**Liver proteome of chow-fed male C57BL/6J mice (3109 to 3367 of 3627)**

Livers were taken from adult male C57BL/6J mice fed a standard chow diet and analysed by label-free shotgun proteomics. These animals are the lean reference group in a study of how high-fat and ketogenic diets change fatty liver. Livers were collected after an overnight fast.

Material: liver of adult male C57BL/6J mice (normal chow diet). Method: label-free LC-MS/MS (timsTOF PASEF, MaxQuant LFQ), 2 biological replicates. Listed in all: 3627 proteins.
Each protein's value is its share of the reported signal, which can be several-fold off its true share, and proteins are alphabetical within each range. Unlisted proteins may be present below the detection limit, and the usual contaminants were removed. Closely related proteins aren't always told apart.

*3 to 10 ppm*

| Gene | Name |
| --- | --- |
| Aars2 | Alanine--tRNA ligase, mitochondrial |
| Abcd1 | ATP-binding cassette sub-family D member 1 |
| Abcd2 | ATP-binding cassette sub-family D member 2 |
| Abhd15 | Protein ABHD15 |
| Acsl3 | Fatty acid CoA ligase Acsl3 |
| Ado | 2-aminoethanethiol dioxygenase |
| Aif1 | Allograft inflammatory factor 1 |
| Amfr | E3 ubiquitin-protein ligase AMFR |
| Angptl3 | Angiopoietin-related protein 3 |
| Arhgap17 | Rho GTPase-activating protein 17 |
| Arhgap5 | Rho GTPase-activating protein 5 |
| Arl8b | ADP-ribosylation factor-like protein 8B |
| Armc10 | Armadillo repeat-containing protein 10 |
| Armc6 | Armadillo repeat-containing protein 6 |
| Arvcf | Splicing regulator ARVCF |
| Ascc3 | Activating signal cointegrator 1 complex subunit 3 |
| Atg16l1 | Autophagy-related protein 16-1 |
| Atg4b | Cysteine protease ATG4B |
| Atg5 | Autophagy protein 5 |
| B4galnt1 | Beta-1,4 N-acetylgalactosaminyltransferase 1 |
| Bag1 | BAG family molecular chaperone regulator 1 |
| Bop1 | Ribosome biogenesis protein BOP1 |
| Camp | Cathelicidin antimicrobial peptide |
| Cdc42ep1 | Cdc42 effector protein 1 |
| Chac2 | Putative glutathione-specific gamma-glutamylcyclotransferase 2 |
| Cherp | Calcium homeostasis endoplasmic reticulum protein |
| Chmp2a | Charged multivesicular body protein 2a |
| Chtop | Chromatin target of PRMT1 protein |
| Ciao3 | Cytosolic iron-sulfur assembly component 3 |
| Clptm1l | Lipid scramblase CLPTM1L |
| Cmc2 | COX assembly mitochondrial protein 2 homolog |
| Cnot9 | CCR4-NOT transcription complex subunit 9 |
| Coa6 | Cytochrome c oxidase assembly factor 6 homolog |
| Cog2 | Conserved oligomeric Golgi complex subunit 2 |
| Commd6 | COMM domain-containing protein 6 |
| Cpne2 | Copine-2 |
| Ctif | CBP80/20-dependent translation initiation factor |
| Ctnnbl1 | Beta-catenin-like protein 1 |
| Cwf19l1 | CWF19-like protein 1 |
| Cybc1 | Cytochrome b-245 chaperone 1 |
| Cygb | Cytoglobin |
| Cyrib | CYFIP-related Rac1 interactor B |
| Dctn4 | Dynactin subunit 4 |
| Dctpp1 | dCTP pyrophosphatase 1 |
| Dennd4c | DENN domain-containing protein 4C |
| Dnajc22 | DnaJ homolog subfamily C member 22 |
| Dnajc8 | DnaJ homolog subfamily C member 8 |
| Dtnb | Dystrobrevin beta |
| Dync1li2 | Cytoplasmic dynein 1 light intermediate chain 2 |
| Ears2 | Nondiscriminating glutamyl-tRNA synthetase EARS2, mitochondrial |
| Ehd4 | EH domain-containing protein 4 |
| Eif2ak2 | Interferon-induced, double-stranded RNA-activated protein kinase |
| Eif2b1 | Translation initiation factor eIF2B subunit alpha |
| Eif4ebp2 | Eukaryotic translation initiation factor 4E-binding protein 2 |
| Elmo3 | Engulfment and cell motility protein 3 |
| Elp2 | Elongator complex protein 2 |
| Elp3 | Elongator complex protein 3 |
| Epb42 | Protein 4.2 |
| Exosc1 | Exosome complex component CSL4 |
| Exosc5 | Exosome complex component RRP46 |
| Exosc8 | Exosome complex component RRP43 |
| Exosc9 | Exosome complex component RRP45 |
| Fhit | Bis(5'-adenosyl)-triphosphatase |
| Fip1l1 | Pre-mRNA 3'-end-processing factor FIP1 |
| Fn3krp | Ketosamine-3-kinase |
| Gmpr2 | GMP reductase 2 |
| Golga4 | Golgin subfamily A member 4 |
| Golph3 | Golgi phosphoprotein 3 |
| Gucy1b1 | Guanylate cyclase soluble subunit beta-1 |
| Habp4 | Intracellular hyaluronan-binding protein 4 |
| Hdac2 | Histone deacetylase 2 |
| Hmox1 | Heme oxygenase 1 |
| Hras | GTPase HRas |
| Hspbp1 | Hsp70-binding protein 1 |
| Ifi204 | Interferon-activable protein 204 |
| Ik | Protein Red |
| Ikbkg | NF-kappa-B essential modulator |
| Itch | E3 ubiquitin-protein ligase Itchy |
| Itprid2 | Protein ITPRID2 |
| Keap1 | Kelch-like ECH-associated protein 1 |
| Lamb2 | Laminin subunit beta-2 |
| Lrrc40 | Leucine-rich repeat-containing protein 40 |
| Lrrc57 | Leucine-rich repeat-containing protein 57 |
| Ltf | Lactotransferrin |
| Lyz2 | Lysozyme C-2 |
| Lzic | Protein LZIC |
| Map1s | Microtubule-associated protein 1S |
| Mapre3 | Microtubule-associated protein RP/EB family member 3 |
| Marcksl1 | MARCKS-related protein |
| Met | Hepatocyte growth factor receptor |
| Mien1 | Migration and invasion enhancer 1 |
| Mlst8 | Target of rapamycin complex subunit LST8 |
| Mme | Neprilysin |
| Mocs2 | Molybdopterin synthase catalytic subunit |
| Mrpl14 | Large ribosomal subunit protein uL14m |
| Mrpl20 | Large ribosomal subunit protein bL20m |
| Mrpl28 | Large ribosomal subunit protein bL28m |
| Mrps14 | Small ribosomal subunit protein uS14m |
| Msrb2 | Methionine-R-sulfoxide reductase B2, mitochondrial |
| Myadm | Myeloid-associated differentiation marker |
| Nat10 | RNA cytidine acetyltransferase |
| Nemf | Ribosome quality control complex subunit NEMF |
| Nop10 | H/ACA ribonucleoprotein complex subunit 3 |
| Nop2 | 28S rRNA (cytosine-C(5))-methyltransferase |
| Nr3c1 | Glucocorticoid receptor |
| Nrbp1 | Nuclear receptor-binding protein |
| Nup133 | Nuclear pore complex protein Nup133 |
| Nup214 | Nuclear pore complex protein Nup214 |
| Nup35 | Nucleoporin NUP35 |
| Nup37 | Nucleoporin Nup37 |
| Nup58 | Nucleoporin p58/p45 |
| Nxf1 | Nuclear RNA export factor 1 |
| Ormdl3 | ORM1-like protein 3 |
| Osbpl11 | Oxysterol-binding protein-related protein 11 |
| Otud4 | OTU domain-containing protein 4 |
| P01799 | Ig heavy chain V-III region ABE-47N |
| Pard3 | Partitioning defective 3 homolog |
| Pdcd10 | Programmed cell death protein 10 |
| Pde2a | cGMP-dependent 3',5'-cyclic phosphodiesterase |
| Pde3b | cGMP-inhibited 3',5'-cyclic phosphodiesterase 3B |
| Phf5a | PHD finger-like domain-containing protein 5A |
| Pid1 | PTB-containing, cubilin and LRP1-interacting protein |
| Pithd1 | PITH domain-containing protein 1 |
| Plcb3 | 1-phosphatidylinositol 4,5-bisphosphate phosphodiesterase beta-3 |
| Polr2a | DNA-directed RNA polymerase II subunit RPB1 |
| Ppip5k2 | Inositol hexakisphosphate and diphosphoinositol-pentakisphosphate kinase 2 |
| Ppp1cc | Serine/threonine-protein phosphatase PP1-gamma catalytic subunit |
| Ppp1r11 | E3 ubiquitin-protein ligase PPP1R11 |
| Ppp3r1 | Calcineurin subunit B type 1 |
| Ppp4r3a | Serine/threonine-protein phosphatase 4 regulatory subunit 3A |
| Ppp6r1 | Serine/threonine-protein phosphatase 6 regulatory subunit 1 |
| Prkaa1 | 5'-AMP-activated protein kinase catalytic subunit alpha-1 |
| Prrc2a | Protein PRRC2A |
| Ptpa | Serine/threonine-protein phosphatase 2A activator |
| Pusl1 | tRNA pseudouridine synthase-like 1 |
| Pyroxd2 | Pyridine nucleotide-disulfide oxidoreductase domain-containing protein 2 |
| Q9D7E4 | UPF0449 protein C19orf25 homolog |
| Rab17 | Ras-related protein Rab-17 |
| Rab24 | Ras-related protein Rab-24 |
| Rala | Ras-related protein Ral-A |
| Raver1 | Ribonucleoprotein PTB-binding 1 |
| Rbm15 | RNA-binding protein 15 |
| Reep3 | Receptor expression-enhancing protein 3 |
| Rex1bd | Required for excision 1-B domain-containing protein |
| Rexo2 | Oligoribonuclease, mitochondrial |
| Rilp | Rab-interacting lysosomal protein |
| Rimoc1 | RAB7A-interacting MON1-CCZ1 complex subunit 1 |
| Rnaset2b/Rnaset2a | Ribonuclease T2-B |
| Rnf14 | E3 ubiquitin-protein ligase RNF14 |
| Rpa1 | Replication protein A 70 kDa DNA-binding subunit |
| Rptor | Regulatory-associated protein of mTOR |
| Rpusd3 | Mitochondrial mRNA pseudouridine synthase Rpusd3 |
| Rxra | Retinoic acid receptor RXR-alpha |
| Safb2 | Scaffold attachment factor B2 |
| Sbf1 | Myotubularin-related protein 5 |
| Sc5d | Lathosterol oxidase |
| Sdf4 | 45 kDa calcium-binding protein |
| Sema4g | Semaphorin-4G |
| Septin6 | Septin-6 |
| Serhl | Serine hydrolase-like protein |
| Sf3a2 | Splicing factor 3A subunit 2 |
| Sf3b4 | Splicing factor 3B subunit 4 |
| Sgpp1 | Sphingosine-1-phosphate phosphatase 1 |
| Slc35d1 | Nucleotide sugar transporter SLC35D1 |
| Smad3/Smad2/Smad9 | Mothers against decapentaplegic homolog 3 |
| Snw1 | SNW domain-containing protein 1 |
| Snx27 | Sorting nexin-27 |
| Spart | Spartin |
| Spryd7 | SPRY domain-containing protein 7 |
| Sqle | Squalene monooxygenase |
| St3gal5 | Lactosylceramide alpha-2,3-sialyltransferase |
| Stx18 | Syntaxin-18 |
| Stx7 | Syntaxin-7 |
| Sult1c2 | Sulfotransferase 1C2 |
| Sumo1 | Small ubiquitin-related modifier 1 |
| Susd2 | Sushi domain-containing protein 2 |
| Tap1 | Antigen peptide transporter 1 |
| Tax1bp3 | Tax1-binding protein 3 |
| Tbc1d24 | TBC1 domain family member 24 |
| Tbcb | Tubulin-folding cofactor B |
| Tbcd | Tubulin-specific chaperone D |
| Thoc6 | THO complex subunit 6 homolog |
| Thumpd1 | THUMP domain-containing protein 1 |
| Thumpd3 | tRNA (guanine(6)-N(2))-methyltransferase THUMP3 |
| Tmed1 | Transmembrane emp24 domain-containing protein 1 |
| Tmem256 | Transmembrane protein 256 |
| Tmx3 | Protein disulfide-isomerase TMX3 |
| Trappc12 | Trafficking protein particle complex subunit 12 |
| Trappc4 | Trafficking protein particle complex subunit 4 |
| Trip12 | E3 ubiquitin-protein ligase TRIP12 |
| Trip4 | Activating signal cointegrator 1 |
| Trmu | Mitochondrial tRNA-specific 2-thiouridylase 1 |
| Tut7 | Terminal uridylyltransferase 7 |
| Txlng | Gamma-taxilin |
| Ube2g1 | Ubiquitin-conjugating enzyme E2 G1 |
| Ube2i | SUMO-conjugating enzyme UBC9 |
| Ube2r2 | Ubiquitin-conjugating enzyme E2 R2 |
| Ubl4a | Ubiquitin-like protein 4A |
| Ubr3 | E3 ubiquitin-protein ligase UBR3 |
| Unc45a | Protein unc-45 homolog A |
| Vasp | Vasodilator-stimulated phosphoprotein |
| Vps37b | Vacuolar protein sorting-associated protein 37B |
| Vps37c | Vacuolar protein sorting-associated protein 37C |
| Vti1b | Vesicle transport through interaction with t-SNAREs homolog 1B |
| Wbp11 | WW domain-binding protein 11 |
| Wbp2 | WW domain-binding protein 2 |
| Wdr18 | WD repeat-containing protein 18 |
| Wdr26 | WD repeat-containing protein 26 |
| Wdr5 | WD repeat-containing protein 5 |
| Wdr82 | WD repeat-containing protein 82 |
| Ybx3 | Y-box-binding protein 3 |
| Yif1a | Protein YIF1A |
| Zfpl1 | Zinc finger protein-like 1 |
| Zw10 | Centromere/kinetochore protein zw10 homolog |

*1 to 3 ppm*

| Gene | Name |
| --- | --- |
| Bcap29 | B-cell receptor-associated protein 29 |
| Bud31 | Protein BUD31 homolog |
| Cd151 | CD151 antigen |
| Chid1 | Chitinase domain-containing protein 1 |
| Coq8b | Atypical kinase COQ8B, mitochondrial |
| Cox15 | Heme A synthase COX15 |
| Erbin | Erbin |
| Exosc6 | Exosome complex component MTR3 |
| Fpgs | Folylpolyglutamate synthase, mitochondrial |
| Gbp2 | Guanylate-binding protein 2 |
| Gga1 | ADP-ribosylation factor-binding protein GGA1 |
| Gpat4 | Glycerol-3-phosphate acyltransferase 4 |
| Grsf1 | G-rich sequence factor 1 |
| Hacd2 | Very-long-chain (3R)-3-hydroxyacyl-CoA dehydratase 2 |
| Igfbp4 | Insulin-like growth factor-binding protein 4 |
| Kcmf1 | E3 ubiquitin-protein ligase KCMF1 |
| Mgat1 | Alpha-1,3-mannosyl-glycoprotein 2-beta-N-acetylglucosaminyltransferase |
| Mrpl48 | Large ribosomal subunit protein mL48 |
| Nasp | Nuclear autoantigenic sperm protein |
| Ncstn | Nicastrin |
| Nup43 | Nucleoporin Nup43 |
| Nup88 | Nuclear pore complex protein Nup88 |
| P03987 | Ig gamma-3 chain C region |
| Pecam1 | Platelet endothelial cell adhesion molecule |
| Pex13 | Peroxisomal membrane protein PEX13 |
| Phlda1 | Pleckstrin homology-like domain family A member 1 |
| Pik3r4 | Phosphoinositide 3-kinase regulatory subunit 4 |
| Pip4k2c | Phosphatidylinositol 5-phosphate 4-kinase type-2 gamma |
| Pnpla6 | Patatin-like phospholipase domain-containing protein 6 |
| Prkd3/Prkd2 | Serine/threonine-protein kinase D3 |
| Psmd10 | 26S proteasome non-ATPase regulatory subunit 10 |
| Pxmp4 | Peroxisomal membrane protein 4 |
| Rab4a | Ras-related protein Rab-4A |
| Rab8b | Ras-related protein Rab-8B |
| Rfk | Riboflavin kinase |
| Scyl3 | Protein-associating with the carboxyl-terminal domain of ezrin |
| Sirt4 | NAD-dependent protein lipoamidase sirtuin-4, mitochondrial |
| Slc27a4 | Long-chain fatty acid transport protein 4 |
| Slc44a1 | Choline transporter-like protein 1 |
| Stx17 | Syntaxin-17 |
| Tapbpl | Tapasin-related protein |
| Trappc1 | Trafficking protein particle complex subunit 1 |
| Tymp | Thymidine phosphorylase |
| Ubxn7 | UBX domain-containing protein 7 |
| Zranb2 | Zinc finger Ran-binding domain-containing protein 2 |